**Homo sapiens B3KRW4 (cDNA FLJ34980 fis, clone OCBBF2000522, highly similar to Rab GTPase-binding effector protein 2)**

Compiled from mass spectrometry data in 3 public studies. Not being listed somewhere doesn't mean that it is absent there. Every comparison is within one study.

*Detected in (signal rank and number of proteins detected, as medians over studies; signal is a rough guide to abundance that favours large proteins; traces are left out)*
  coronary artery smooth muscle cells  rank 2000 of 4000 (1 study)
  gingival fibroblasts (Homo sapiens with Human alphaherpesvirus 1)  rank 2500 of 5200 (1 study)
  T2 cells  rank 2800 of 4700 (1 study)